Mus musculus Peroxisomal membrane protein PEX16 (Pex16)

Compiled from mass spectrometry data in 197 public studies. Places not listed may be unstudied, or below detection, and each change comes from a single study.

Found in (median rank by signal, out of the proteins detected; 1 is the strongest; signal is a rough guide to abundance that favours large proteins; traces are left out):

  subcutaneous adipose tissue [no. 1600 of 8700 (1 study)]
  visceral adipose tissue [no. 1900 of 8700 (1 study)]
  small intestine epithelium [no. 1600 of 4900 (1 study)]
  gonadal white adipocytes [no. 2300 of 7600 (1 study)]
  primary hepatocytes [no. 2000 of 4900 (2 studies, 1800 to 2200)]
  liver [no. 2000 of 5200 (67 studies, middle half 1700 to 2600)]
  liver-recruited macrophages [no. 2000 of 4600 (1 study)]
  cardiomyocytes [no. 2200 of 5500 (1 study)]
  adipose tissue [no. 2400 of 6500 (1 study)]
  hepatocytes [no. 2100 of 4900 (4 studies, 900 to 3200)]
  ileum [no. 2500 of 6100 (1 study)]
  round spermatids [no. 2500 of 6100 (2 studies, 2100 to 3000)]
  kidney tubules [no. 2500 of 6100 (2 studies, 2400 to 2600)]
  oocytes [no. 2000 of 3700 (2 studies, 850 to 3100)]
  Th2 cells [no. 2900 of 7100 (1 study)]
  quadriceps muscle [no. 2200 of 4000 (1 study)]
  late 1-cell embryo [no. 2500 of 5200 (2 studies, 2500 to 2600)]
  testis [no. 2800 of 6200 (4 studies, 2600 to 3500)]
  brown adipose tissue [no. 2700 of 5300 (6 studies, 1700 to 4000)]
  retina [no. 3000 of 6500 (2 studies, 1400 to 4600)]
  pancreatic cancer organoids [no. 2600 of 5100 (1 study)]
  intestinal epithelial cells [no. 3200 of 7300 (1 study)]
  ovary [no. 2900 of 5900 (1 study)]
  epididymal white adipose tissue [no. 3100 of 6700 (2 studies, 2900 to 3200)]
  gastric epithelial cells [no. 2500 of 4400 (1 study)]
  osteoclasts [no. 2200 of 3400 (1 study)]
  BV-2 cells [no. 3400 of 8100 (1 study)]
  kidney [no. 3100 of 6600 (13 studies, middle half 2600 to 4200)]
  Neuro-2a cells [no. 3300 of 7200 (2 studies, 2900 to 3700)]
  primary neurons [no. 3800 of 9200 (1 study)]
  proximal colon [no. 3000 of 5900 (1 study)]
  BMA3.1A7 cells [no. 2900 of 5500 (1 study)]
  colon epithelial cells [no. 3100 of 6200 (2 studies, 2400 to 3800)]
  immortalized bone marrow-derived macrophages [no. 3200 of 6300 (1 study)]
  distal colon [no. 3100 of 6000 (1 study)]
  spinal cord macrophages [no. 3700 of 8400 (1 study)]
  RAW264.7 cells [no. 3200 of 6200 (1 study)]
  right ventricle [no. 2900 of 4900 (3 studies, 2200 to 3300)]
  splenic red pulp macrophages [no. 3400 of 6400 (1 study)]
  left ventricle [no. 3000 of 4900 (4 studies, 2100 to 3300)]
  embryonic stem cells [no. 3400 of 6100 (5 studies, 2800 to 5000)]
  gonadal adipose tissue [no. 3500 of 6400 (1 study)]
  spermatogonia [no. 3700 of 7300 (1 study)]
  alveolar macrophages [no. 2800 of 4000 (1 study)]
  heart [no. 3400 of 5900 (4 studies, 2200 to 3600)]
  activated B cells [no. 3900 of 7800 (2 studies, 3300 to 4500)]
  mIMCD3 cells [no. 3300 of 5400 (1 study)]
  CD8+ T cells [no. 3800 of 6900 (6 studies, 3600 to 4500)]
  bone marrow-derived macrophages [no. 3700 of 6600 (2 studies, 2900 to 4600)]
  J774A.1 cells [no. 3500 of 5900 (1 study)]
  spermatocytes [no. 3900 of 7000 (1 study)]
  Ba/F3 cells [no. 3300 of 4900 (1 study)]
  intestinal organoids [no. 3400 of 5300 (2 studies, 2700 to 4100)]
  peritoneal mast cells [no. 3300 of 4700 (1 study)]
  jejunum [no. 4200 of 7600 (2 studies, 3300 to 5000)]
  small intestine [no. 4000 of 6900 (1 study)]
  T cells [no. 4200 of 7400 (1 study)]
  subcutaneous white adipose tissue [no. 3800 of 6100 (3 studies, 2400 to 3800)]
  colon epithelium (Mus musculus with Citrobacter rodentium) [no. 3900 of 6300 (1 study)]
  cortex [no. 4000 of 6700 (1 study)]
  paw skin [no. 4100 of 6900 (2 studies, 3900 to 4300)]
  bone marrow inflammatory monocytes [no. 4000 of 6700 (1 study)]
  microglia [no. 4400 of 7400 (3 studies, 4200 to 6500)]
  hematopoietic progenitor cells [no. 4200 of 6600 (1 study)]
  intestine [no. 4700 of 8000 (1 study)]
  pancreas [no. 4700 of 7900 (1 study)]
  colon [no. 5000 of 8800 (3 studies, 4000 to 6100)]
  peritoneal macrophages [no. 4400 of 6800 (1 study)]
  fibroblasts [no. 4700 of 7900 (1 study)]
  embryonic fibroblasts [no. 4900 of 8500 (4 studies, 3600 to 5900)]
  tenocytes [no. 4200 of 6200 (1 study)]
  spleen [no. 5000 of 8400 (2 studies, 4900 to 5000)]
  CD4+ T cells [no. 4600 of 7200 (4 studies, 3600 to 4900)]
  IMG microglial cells [no. 4800 of 7700 (2 studies, 4100 to 5500)]
  hepatoma cells [no. 5100 of 8600 (1 study)]
  cortical neurons [no. 4700 of 7300 (2 studies, 3400 to 5900)]
  dorsal root ganglion [no. 4800 of 7900 (3 studies, 3500 to 5000)]
  hippocampus [no. 4600 of 7100 (2 studies, 4100 to 5100)]
  Hepa 1-6 cells [no. 4900 of 7800 (1 study)]
  thymus [no. 5200 of 7900 (2 studies, 5100 to 5200)]
  kidney glomerulus [no. 5500 of 8800 (1 study)]
  brain [no. 5300 of 7800 (3 studies, 3600 to 5400)]
  hippocampal neurons [no. 5400 of 8000 (1 study)]
  glomeruli [no. 6300 of 9700 (1 study)]

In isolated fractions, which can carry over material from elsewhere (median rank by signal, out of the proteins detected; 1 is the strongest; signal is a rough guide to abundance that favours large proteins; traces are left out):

  intestine, integral membranes [no. 530 of 1900 (1 study)]
  liver, mitochondria [no. 640 of 2400 (3 studies, 230 to 660)]
  bone marrow, membranes [no. 1900 of 8900 (1 study)]

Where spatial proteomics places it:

  peroxisome [E14TG2a cells]

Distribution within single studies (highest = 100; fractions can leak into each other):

  liver 100, kidney 65, brain 42
  BV-2 cells 100, microglia 40, cultured microglia 20
  liver 100, kidney 75, brain 43

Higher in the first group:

  primary B cells from mouse lymph nodes; activated vs naive: 2.2-fold (n=3)
  CD19+ B cells sorted from lymph nodes of adult C57BL/6 mice; LPS and IL-4 (24 h) vs naive: 2.6-fold (n=3)
  B cells purified from lymph nodes of adult C57BL/6 mice; anti-CD40 + IL-4 (40 h) vs naive: 1.7-fold (n=3)
  bone marrow-derived macrophages differentiated in vitro with M-CSF from C57BL/6J mice; LPS (10 ng/ml, 24 h) vs untreated: 2.7-fold (n=4)
  brown adipose tissue of mice; Emc3 knockout vs floxed control: 1.9-fold (n=3)
  primary CD4+ T cells from mice transduced with an empty vector; CD3/CD28 activation for 24 h vs non-stimulated, empty vector: 1.6-fold (n=4)
  primary CD4+ T cells from mice transduced with an empty vector; CD3/CD28 activation for 48 h vs non-stimulated, empty vector: 1.6-fold (n=4)
  EpCAM+ colonic epithelial cells sorted from distal colon of C57BL/6 mice; wild-type C. rodentium-attached cells (6 dpi) vs uninfected: 1.4-fold (n=3)
  heart of young mice; cardiac-specific Cox10 knockout vs wild type: 1.5-fold (n=5)
  intestinal epithelial cells isolated from the colon of mice; wild-type Citrobacter rodentium infection vs uninfected: 1.4-fold (n=2)
  mini-gut organoids grown from mouse Lgr5+ intestinal stem cells in Matrigel; differentiated enterocyte-like state (Wnt inhibition with IWP-2) vs crypt-like state (Wnt stimulation with CHIR99021): 2.7-fold (n=3)
  mini-gut organoids grown in Matrigel from mouse Lgr5+ intestinal stem cells; differentiated (Wnt inhibition, IWP-2) vs crypt-like (Wnt stimulation, CHIR99021): 2.7-fold (n=3)
  kidney of C57BL/6J mice; 4 weeks vs 1 week of age: 1.6-fold (n=10)
  liver of female Lal-/- (lysosomal acid lipase-deficient) mice; lanifibranor (30 mg/kg, 21 days) vs vehicle: 4.2-fold (n=4)
  cytoplasmic fraction of livers from 3-month-old C57BL/6 mice; hepatocyte-specific Atg7 knockout vs control: 2.1-fold
  cytoplasmic fraction of livers from 3-month-old C57BL/6 mice; hepatocyte Atg7 knockout with p62 S351A vs control: 2.3-fold
  liver of mice; high-fat diet vs low-fat diet: 1.6-fold (n=5)
  quiescent primary lung fibroblasts from mice, grown to confluence in culture; 32 °C vs 37 °C, both in 350 mOsm/l medium: 1.5-fold (n=2)
  pancreas of mice; cerulein-induced acute pancreatitis vs sham: 1.7-fold (n=6)
  preosteoclasts derived from mouse bone marrow cells cultured with M-CSF; RANKL vs no RANKL, both with M-CSF and arginine: 1.9-fold (n=4)
  primary hepatocytes isolated from liver of adult male C57BL/6NTac mice and 2D-cultured vs liver of adult male C57BL/6NTac mice; 24 h 2D culture of primary hepatocytes vs whole liver: 8.8-fold (n=8)
  sorted male germ cells from mouse testis; zygotene vs leptotene spermatocytes: 1.8-fold (n=3)
  subcutaneous white adipose tissue of male C57BL/6J mice; cold (5 °C) vs thermoneutral (30 °C), 3 weeks: 2.3-fold (n=5)

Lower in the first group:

  3T3-L1 adipocytes differentiated in culture; Lactobacillus reuteri lysate vs untreated, day 8 of differentiation: 1.6-fold (n=4)
  primary B cells from mouse lymph nodes, activated in culture; rapamycin vs no rapamycin, both with anti-IgM + anti-CD40 + IL-4: 5.4-fold (n=3)
  splenic CD23+ B cells from mice, purified and stimulated in vitro; TLR9 ligand added vs none, in wild-type B cells stimulated with anti-IgM and anti-CD40: 1.3-fold (n=4)
  splenic CD23+ B cells from mice, purified and stimulated in vitro; TLR9 ligand added vs none, in Rock1 knockout B cells stimulated with anti-IgM and anti-CD40: 1.4-fold (n=4)
  in vitro activated cytotoxic T lymphocytes from mouse, maintained in IL-2; Usp30 knockout vs wild type, IL-2 maintained: 2.2-fold (n=4)
  in vitro activated cytotoxic T lymphocytes from mouse, maintained in IL-2; Usp30 knockout vs wild type, both restimulated with anti-CD3 for 4.5 h: 1.7-fold (n=4)
  in vitro activated cytotoxic T lymphocytes from mouse, maintained in IL-2; Usp30 knockout vs wild type, both restimulated with anti-CD3 for 4.5 h plus cycloheximide: 2.3-fold (n=4)
  mouse embryonic stem cell-derived gastruloids; 72 h vs 0 h: 1.7-fold (n=3)
  mouse embryonic stem cell-derived gastruloids; 120 h vs 0 h: 1.8-fold (n=3)
  mouse embryonic stem cell-derived gastruloids; 96 h vs 0 h: 1.7-fold (n=3)
  medium conditioned for 24 h by gonadal white adipose tissue adipocytes from high-fat-diet-fed mice; medium from Atg7 knockout adipocytes vs medium from wild type adipocytes, both on high-fat diet: 2.1-fold (n=4)
  kidney of adult mice; unilateral ureteral obstruction vs sham operation: quantified only in Sham (n=5)
  liver of mice; CDAHFD vs regular chow: 1.6-fold (n=6)
  livers of adult female mice after 24 h fasting; hepatocyte Tsc1 knockout vs wild type: 1.4-fold (n=4)
  livers of adult female mice after 24 h fasting; hepatocyte Tsc1 knockout with RagA GTP vs wild type: 1.5-fold (n=4)
  liver of adult male CD2F1 mice; C26 tumour-bearing cachexia vs PBS control, both vehicle-treated: 1.5-fold (n=4)
  right ventricle of mice; Pkp2 conditional knockout vs control: 1.3-fold (n=5)
  testes of adult mice; Mov10l1 conditional knockout vs littermate control: 2.2-fold (n=5)

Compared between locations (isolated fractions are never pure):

  Mus musculus; villi vs crypts, both pair-fed: 2.2-fold higher (n=7)
  Mus musculus; kidney vs brain: 1.5-fold higher (n=2)
  Mus musculus; kidney vs brain: 1.7-fold higher (n=2)
  Mus musculus nuclear extract; kidney vs liver, ZT4: 1.9-fold lower (n=3)
  Mus musculus nuclear extract; kidney vs liver, ZT7: 1.8-fold lower (n=3)
  hepatocytes sorted by CD73 and E-cadherin from mouse liver; lobule layer 8 vs lobule layer 1: 1.8-fold lower (n=5)
  Mus musculus; liver vs brain: 2.4-fold higher (n=2)
  Mus musculus; liver vs brain: 2.3-fold higher (n=2)
  Mus musculus nuclear extract; lung vs liver, ZT10: quantified only in Liver ZT10 (n=3)
  Mus musculus; pDC vs cDC2: 5-fold lower (n=4)